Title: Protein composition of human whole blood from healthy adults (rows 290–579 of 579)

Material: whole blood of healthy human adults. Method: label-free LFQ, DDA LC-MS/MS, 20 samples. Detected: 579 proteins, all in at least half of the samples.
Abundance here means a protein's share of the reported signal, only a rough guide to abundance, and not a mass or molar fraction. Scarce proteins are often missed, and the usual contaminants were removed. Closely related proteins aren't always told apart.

rank	symbol	name	share (ppm)	seen_in
290	LYZ	Lysozyme C	60	18/20
291	NAP1L4	Nucleosome assembly protein 1-like 4	60	20/20
292	LTA4H	Leukotriene A-4 hydrolase	60	20/20
293	YWHAQ	14-3-3 protein theta	59	20/20
294	PSMB5	Proteasome subunit beta type-5	59	18/20
295	PDIA6	Protein disulfide-isomerase A6	58	18/20
296	IGHV5-51	Immunoglobulin heavy variable 5-51	57	12/20
297	C8G	Complement component C8 gamma chain	57	19/20
298	PSMA3	Proteasome subunit alpha type-3	56	20/20
299	CCT7	T-complex protein 1 subunit eta	56	20/20
300	GSS	Glutathione synthetase	55	20/20
301	C8B	Complement component C8 beta chain	55	19/20
302	PSMD9	26S proteasome non-ATPase regulatory subunit 9	55	19/20
303	SERPINA6	Corticosteroid-binding globulin	54	20/20
304	LASP1	LIM and SH3 domain protein 1	54	20/20
305	PTPA	Serine/threonine-protein phosphatase 2A activator	51	20/20
306	CSTB	Cystatin-B	50	19/20
307	KPNB1	Importin subunit beta-1	50	20/20
308	GYPA	Glycophorin-A	49	19/20
309	PSMC2	26S proteasome regulatory subunit 7	49	20/20
310	PSMC1	26S proteasome regulatory subunit 4	48	20/20
311	HBQ1	Hemoglobin subunit theta-1	48	20/20
312	CLTC	Clathrin heavy chain 1	47	20/20
313	F12	Coagulation factor XII	47	18/20
314	ITIH3	Inter-alpha-trypsin inhibitor heavy chain H3	46	20/20
315	MYL4	Myosin light chain 4	46	18/20
316	CTSG	Cathepsin G	46	20/20
317	RNF123	E3 ubiquitin-protein ligase RNF123	46	20/20
318	PGAM1	Phosphoglycerate mutase 1	45	20/20
319	UROD	Uroporphyrinogen decarboxylase	45	20/20
320	EIF4A1	Eukaryotic initiation factor 4A-I	45	20/20
321	OSBP2	Oxysterol-binding protein 2	44	18/20
322	HEBP1	Heme-binding protein 1	44	19/20
323	TXNL1	Thioredoxin-like protein 1	44	20/20
324	YOD1	Ubiquitin thioesterase OTU1	44	17/20
325	LCP1	Plastin-2	44	20/20
326	BIN2	Bridging integrator 2	44	20/20
327	G6PD	Glucose-6-phosphate 1-dehydrogenase	43	20/20
328	CLIC1	Chloride intracellular channel protein 1	43	20/20
329	PSMB7	Proteasome subunit beta type-7	43	20/20
330	CAP1	Adenylyl cyclase-associated protein 1	42	20/20
331	TSN	Translin	42	18/20
332	ITGA2B	Integrin alpha-IIb	42	19/20
333	DPP3	Dipeptidyl peptidase 3	41	20/20
334	PSMD10	26S proteasome non-ATPase regulatory subunit 10	40	19/20
335	COPS3	COP9 signalosome complex subunit 3	40	20/20
336	PKM	Pyruvate kinase PKM	39	20/20
337	ARHGDIA	Rho GDP-dissociation inhibitor 1	39	18/20
338	NAPRT	Nicotinate phosphoribosyltransferase	38	18/20
339	RANGAP1	Ran GTPase-activating protein 1	37	14/20
340	H2AC18/H2AC11/H2AC14/…	Histone H2A type 2-A	37	10/20
341	PSMD1	26S proteasome non-ATPase regulatory subunit 1	37	20/20
342	WDR1	WD repeat-containing protein 1	37	20/20
343	SERPINB1	Leukocyte elastase inhibitor	37	19/20
344	USP15	Ubiquitin carboxyl-terminal hydrolase 15	37	20/20
345	GLRX	Glutaredoxin-1	36	20/20
346	FN3KRP	Ketosamine-3-kinase	36	20/20
347	IGLV3-19	Immunoglobulin lambda variable 3-19	35	20/20
348	FERMT3	Fermitin family homolog 3	34	20/20
349	PSMD11	26S proteasome non-ATPase regulatory subunit 11	34	19/20
350	EEF1A1/EEF1A1P5	Elongation factor 1-alpha 1	33	20/20
351	ITGB3	Integrin beta-3	33	18/20
352	AKR1A1	Aldo-keto reductase family 1 member A1	33	20/20
353	ADH5	Alcohol dehydrogenase class-3	32	19/20
354	B2M	Beta-2-microglobulin	32	18/20
355	GOT1	Aspartate aminotransferase, cytoplasmic	32	18/20
356	TKFC	Triokinase/FMN cyclase	31	19/20
357	ARHGAP1	Rho GTPase-activating protein 1	31	20/20
358	IGHV3-15	Immunoglobulin heavy variable 3-15	31	12/20
359	HBM	Hemoglobin subunit mu	29	17/20
360	UBAC1	Ubiquitin-associated domain-containing protein 1	29	20/20
361	FAH	Fumarylacetoacetase	29	18/20
362	ATRN	Attractin	29	20/20
363	NSF	Vesicle-fusing ATPase	29	20/20
364	FBLN1	Fibulin-1	29	20/20
365	PDCD5	Programmed cell death protein 5	29	20/20
366	BROX	BRO1 domain-containing protein BROX	28	20/20
367	XPO7	Exportin-7	28	19/20
368	GAPVD1	GTPase-activating protein and VPS9 domain-containing protein 1	28	20/20
369	CBR1	Carbonyl reductase [NADPH] 1	28	17/20
370	RDX	Radixin	27	20/20
371	CRLF3	Cytokine receptor-like factor 3	27	20/20
372	MAP2K3	Dual specificity mitogen-activated protein kinase kinase 3	27	16/20
373	USP9X	Ubiquitin carboxyl-terminal hydrolase 9X	26	20/20
374	FAM114A2	Protein FAM114A2	26	20/20
375	CPN2	Carboxypeptidase N subunit 2	26	12/20
376	RUVBL1	RuvB-like 1	26	20/20
377	PSMD5	26S proteasome non-ATPase regulatory subunit 5	26	20/20
378	EIF4B	Eukaryotic translation initiation factor 4B	26	20/20
379	TPM4	Tropomyosin alpha-4 chain	26	12/20
380	PSMC5	26S proteasome regulatory subunit 8	26	18/20
381	LPA	Apolipoprotein(a)	25	10/20
382	ACAT2	Acetyl-CoA acetyltransferase, cytosolic	25	20/20
383	BLMH	Bleomycin hydrolase	25	20/20
384	GGCT	Gamma-glutamylcyclotransferase	25	18/20
385	F9	Coagulation factor IX	25	19/20
386	DCUN1D1	DCN1-like protein 1	24	18/20
387	PSMC3	26S proteasome regulatory subunit 6A	24	20/20
388	DARS1	Aspartate--tRNA ligase, cytoplasmic	24	19/20
389	UBR4	E3 ubiquitin-protein ligase UBR4	24	20/20
390	GMPR	GMP reductase 1	24	19/20
391	CALR	Calreticulin	24	20/20
392	FLOT1	Flotillin-1	23	20/20
393	GET3	ATPase GET3	23	19/20
394	PPA1	Inorganic pyrophosphatase	23	19/20
395	DNAJB2	DnaJ homolog subfamily B member 2	23	18/20
396	COPS4	COP9 signalosome complex subunit 4	23	18/20
397	HABP2	Factor VII-activating protease	22	19/20
398	CAPZA1	F-actin-capping protein subunit alpha-1	22	20/20
399	PPME1	Protein phosphatase methylesterase 1	22	19/20
400	PFAS	Phosphoribosylformylglycinamidine synthase	22	20/20
401	RAB5B	Ras-related protein Rab-5B	22	18/20
402	CAPZB	F-actin-capping protein subunit beta	22	19/20
403	SERPINA7	Thyroxine-binding globulin	22	20/20
404	CZIB	CXXC motif containing zinc binding protein	21	19/20
405	PAICS	Bifunctional phosphoribosylaminoimidazole carboxylase/phosphoribosylaminoimidazole succinocarboxamide synthetase	21	18/20
406	GLIPR2	Golgi-associated plant pathogenesis-related protein 1	21	15/20
407	OTUB1	Ubiquitin thioesterase OTUB1	21	19/20
408	MTHFD1	C-1-tetrahydrofolate synthase, cytoplasmic	21	20/20
409	WARS1	Tryptophan--tRNA ligase, cytoplasmic	21	16/20
410	PSMD3	26S proteasome non-ATPase regulatory subunit 3	21	20/20
411	SPTBN2	Spectrin beta chain, non-erythrocytic 2	20	15/20
412	TUBB1	Tubulin beta-1 chain	20	20/20
413	GPLD1	Phosphatidylinositol-glycan-specific phospholipase D	20	19/20
414	PSMB4	Proteasome subunit beta type-4	20	17/20
415	CYB5R3	NADH-cytochrome b5 reductase 3	19	16/20
416	PSMC4	26S proteasome regulatory subunit 6B	19	20/20
417	TANGO2	Transport and Golgi organization protein 2 homolog	19	19/20
418	PSMD4	26S proteasome non-ATPase regulatory subunit 4	19	17/20
419	ABHD14B	Putative protein-lysine deacylase ABHD14B	19	15/20
420	SEC14L4	SEC14-like protein 4	19	18/20
421	RAB8A	Ras-related protein Rab-8A	18	19/20
422	MMRN1	Multimerin-1	18	20/20
423	LGALS3BP	Galectin-3-binding protein	18	18/20
424	LUM	Lumican	18	18/20
425	DBNL	Drebrin-like protein	18	20/20
426	PEPD	Xaa-Pro dipeptidase	18	18/20
427	TXNRD1	Thioredoxin reductase 1, cytoplasmic	18	18/20
428	GLRX3	Glutaredoxin-3	18	14/20
429	S100A12	Protein S100-A12	18	12/20
430	P4HB	Protein disulfide-isomerase	17	16/20
431	IGHV2-70D/IGHV2-70	Immunoglobulin heavy variable 2-70D	17	12/20
432	LHPP	Phospholysine phosphohistidine inorganic pyrophosphate phosphatase	17	18/20
433	FH	Fumarate hydratase, mitochondrial	17	17/20
434	EZR	Ezrin	17	19/20
435	AMPD3	AMP deaminase 3	17	20/20
436	GSTP1	Glutathione S-transferase P	17	12/20
437	COPS5	COP9 signalosome complex subunit 5	16	14/20
438	BOLA2	BolA-like protein 2	16	16/20
439	PIEZO1	Piezo-type mechanosensitive ion channel component 1	16	19/20
440	TTLL12	Tubulin--tyrosine ligase-like protein 12	16	19/20
441	IGFALS	Insulin-like growth factor-binding protein complex acid labile subunit	15	17/20
442	IPO5	Importin-5	15	18/20
443	AP2B1	AP-2 complex subunit beta	15	18/20
444	CAVIN2	Caveolae-associated protein 2	15	20/20
445	PSMD13	26S proteasome non-ATPase regulatory subunit 13	15	15/20
446	OXSR1	Serine/threonine-protein kinase OSR1	15	14/20
447	RAB11A/RAB11B	Ras-related protein Rab-11A	15	16/20
448	SHBG	Sex hormone-binding globulin	15	12/20
449	IDE	Insulin-degrading enzyme	14	19/20
450	CORO1A	Coronin-1A	14	16/20
451	RAC1	Ras-related C3 botulinum toxin substrate 1	14	14/20
452	CUL2	Cullin-2	14	19/20
453	STMN1	Stathmin	14	12/20
454	RUVBL2	RuvB-like 2	14	20/20
455	COPS8	COP9 signalosome complex subunit 8	14	14/20
456	F10	Coagulation factor X	14	19/20
457	C1RL	Complement C1r subcomponent-like protein	14	16/20
458	GNAI2/GNAI1	Guanine nucleotide-binding protein G(i) subunit alpha-2	14	16/20
459	ALDH9A1	4-trimethylaminobutyraldehyde dehydrogenase	14	16/20
460	DCTN2	Dynactin subunit 2	13	19/20
461	C8A	Complement component C8 alpha chain	13	12/20
462	TBCA	Tubulin-specific chaperone A	13	12/20
463	DIAPH1	Protein diaphanous homolog 1	13	20/20
464	PPP6R1	Serine/threonine-protein phosphatase 6 regulatory subunit 1	13	16/20
465	PRPSAP2	Phosphoribosyl pyrophosphate synthase-associated protein 2	13	12/20
466	DCXR	L-xylulose reductase	13	17/20
467	IPO9	Importin-9	13	20/20
468	PSMD6	26S proteasome non-ATPase regulatory subunit 6	12	18/20
469	VWF	von Willebrand factor	12	15/20
470	ACYP1	Acylphosphatase-1	12	14/20
471	FABP5	Fatty acid-binding protein 5	12	13/20
472	SORD	Sorbitol dehydrogenase	12	15/20
473	ARPC5	Actin-related protein 2/3 complex subunit 5	12	15/20
474	DNPH1	5-hydroxymethyl-dUMP N-hydrolase	12	10/20
475	SLC14A1	Urea transporter 1	12	11/20
476	CTTN	Src substrate cortactin	12	20/20
477	MPO	Myeloperoxidase	11	16/20
478	SCFD1	Sec1 family domain-containing protein 1	11	18/20
479	RAP2B	Ras-related protein Rap-2b	11	15/20
480	PAFAH1B1	Platelet-activating factor acetylhydrolase IB subunit beta	11	12/20
481	PPP2CA	Serine/threonine-protein phosphatase 2A catalytic subunit alpha isoform	11	20/20
482	CSE1L	Exportin-2	11	16/20
483	EIF3J	Eukaryotic translation initiation factor 3 subunit J	11	16/20
484	XPO1	Exportin-1	11	14/20
485	PZP	Pregnancy zone protein	11	14/20
486	USP7	Ubiquitin carboxyl-terminal hydrolase 7	11	19/20
487	ATP6V1B2	V-type proton ATPase subunit B, brain isoform	11	15/20
488	CIAPIN1	Anamorsin	11	14/20
489	HGS	Hepatocyte growth factor-regulated tyrosine kinase substrate	11	15/20
490	HUWE1	E3 ubiquitin-protein ligase HUWE1	11	20/20
491	COPS6	COP9 signalosome complex subunit 6	11	13/20
492	ATP6V1A	V-type proton ATPase catalytic subunit A	10	16/20
493	CALD1	Caldesmon	10	20/20
494	PAFAH1B2	Platelet-activating factor acetylhydrolase IB subunit alpha2	10	16/20
495	ECM1	Extracellular matrix protein 1	10	10/20
496	VASP	Vasodilator-stimulated phosphoprotein	10	18/20
497	WBP2	WW domain-binding protein 2	10	15/20
498	GPX4	Phospholipid hydroperoxide glutathione peroxidase GPX4	10	16/20
499	PTPN11	Tyrosine-protein phosphatase non-receptor type 11	10	15/20
500	CHMP4A	Charged multivesicular body protein 4a	9.8	16/20
501	GMPR2	GMP reductase 2	9.8	15/20
502	DERA	Deoxyribose-phosphate aldolase	9.6	12/20
503	HNRNPK	Heterogeneous nuclear ribonucleoprotein K	9.6	19/20
504	CMPK1	UMP-CMP kinase	9.5	14/20
505	NPEPPS	Puromycin-sensitive aminopeptidase	9.5	17/20
506	CANX	Calnexin	9.3	19/20
507	GNB1	Guanine nucleotide-binding protein G(I)/G(S)/G(T) subunit beta-1	9.3	10/20
508	PSMC6	26S proteasome regulatory subunit 10B	9.2	19/20
509	PITPNA	Phosphatidylinositol transfer protein alpha isoform	9.2	13/20
510	DNM2	Dynamin-2	9.2	16/20
511	DDB1	DNA damage-binding protein 1	9	15/20
512	EEF2	Elongation factor 2	9	13/20
513	EIF4A2	Eukaryotic initiation factor 4A-II	8.2	11/20
514	RFESD	Rieske domain-containing protein	8.1	11/20
515	SUGT1	Protein SGT1 homolog	7.9	17/20
516	EIF5	Eukaryotic translation initiation factor 5	7.9	12/20
517	PPP1R7	Protein phosphatase 1 regulatory subunit 7	7.9	17/20
518	CFHR1	Complement factor H-related protein 1	7.6	10/20
519	CD99	CD99 antigen	7.6	17/20
520	CMBL	Carboxymethylenebutenolidase homolog	7.6	15/20
521	HNRNPA1/HNRNPA1L2	Heterogeneous nuclear ribonucleoprotein A1	7.5	15/20
522	CNRIP1	CB1 cannabinoid receptor-interacting protein 1	7.5	15/20
523	AP2M1	AP-2 complex subunit mu	7.4	16/20
524	CFD	Complement factor D	7.4	14/20
525	LANCL1	Glutathione S-transferase LANCL1	7.3	12/20
526	ATL3	Atlastin-3	7.1	17/20
527	PSMD12	26S proteasome non-ATPase regulatory subunit 12	7	10/20
528	APOF	Apolipoprotein F	7	12/20
529	ACTN4	Alpha-actinin-4	6.8	15/20
530	TMED2	Transmembrane emp24 domain-containing protein 2	6.6	16/20
531	COASY	Bifunctional coenzyme A synthase	6.4	10/20
532	PLIN3	Perilipin-3	6.2	13/20
533	COPS2	COP9 signalosome complex subunit 2	6.2	11/20
534	OPTN	Optineurin	6.1	16/20
535	CHORDC1	Cysteine and histidine-rich domain-containing protein 1	6.1	13/20
536	PDXP	Chronophin	5.9	14/20
537	GBE1	1,4-alpha-glucan-branching enzyme	5.7	13/20
538	LTBP1	Latent-transforming growth factor beta-binding protein 1	5.7	15/20
539	ANKFY1	Rabankyrin-5	5	13/20
540	F5	Coagulation factor V	4.8	11/20
541	GUK1	Guanylate kinase	4.7	12/20
542	RRM1	Ribonucleoside-diphosphate reductase large subunit	4.6	13/20
543	EPS15L1	Epidermal growth factor receptor substrate 15-like 1	4.3	16/20
544	HSP90B1	Endoplasmin	4.2	15/20
545	PRKACA	cAMP-dependent protein kinase catalytic subunit alpha	4.1	17/20
546	RGS10	Regulator of G-protein signaling 10	4.1	10/20
547	GSTM3	Glutathione S-transferase Mu 3	4	12/20
548	PREP	Prolyl endopeptidase	4	16/20
549	EHBP1L1	EH domain-binding protein 1-like protein 1	3.9	18/20
550	CNDP2	Cytosolic non-specific dipeptidase	3.7	11/20
551	ASAP1	Arf-GAP with SH3 domain, ANK repeat and PH domain-containing protein 1	3.7	15/20
552	TSG101	Tumor susceptibility gene 101 protein	3.7	11/20
553	DNAJA4	DnaJ homolog subfamily A member 4	3.6	11/20
554	HNRNPD	Heterogeneous nuclear ribonucleoprotein D0	3.5	17/20
555	SEC14L2	SEC14-like protein 2	3.5	10/20
556	ANXA1	Annexin A1	3.4	14/20
557	IGFBP3	Insulin-like growth factor-binding protein 3	3.3	16/20
558	TSNAX	Translin-associated protein X	3.2	11/20
559	GMPPA	Mannose-1-phosphate guanylyltransferase regulatory subunit alpha	2.9	10/20
560	IGBP1	Immunoglobulin-binding protein 1	2.8	13/20
561	SLC16A1	Monocarboxylate transporter 1	2.8	12/20
562	RAB14	Ras-related protein Rab-14	2.7	11/20
563	CAPZA2	F-actin-capping protein subunit alpha-2	2.7	12/20
564	PCNP	PEST proteolytic signal-containing nuclear protein	2.6	14/20
565	ATP2B4	Plasma membrane calcium-transporting ATPase 4	2.6	11/20
566	TGFB1	Transforming growth factor beta-1 proprotein	2.5	14/20
567	RAB1A	Ras-related protein Rab-1A	2.5	13/20
568	CDC37	Hsp90 co-chaperone Cdc37	2.5	10/20
569	ANKRD28	Serine/threonine-protein phosphatase 6 regulatory ankyrin repeat subunit A	2.5	18/20
570	WDR91	WD repeat-containing protein 91	2.4	11/20
571	RARRES2	Retinoic acid receptor responder protein 2	2.2	16/20
572	GABARAPL2	Gamma-aminobutyric acid receptor-associated protein-like 2	2.1	10/20
573	PGM2L1	Glucose 1,6-bisphosphate synthase	2.1	10/20
574	RILP	Rab-interacting lysosomal protein	1.9	17/20
575	SMYD5	Protein-lysine N-trimethyltransferase SMYD5	1.7	12/20
576	USP47	Ubiquitin carboxyl-terminal hydrolase 47	1.4	13/20
577	IQGAP2	Ras GTPase-activating-like protein IQGAP2	1.3	10/20
578	AKR1C3/AKR1C1/AKR1C2/…	Aldo-keto reductase family 1 member C3	1.2	12/20
579	YBX1	Y-box-binding protein 1	0.8	12/20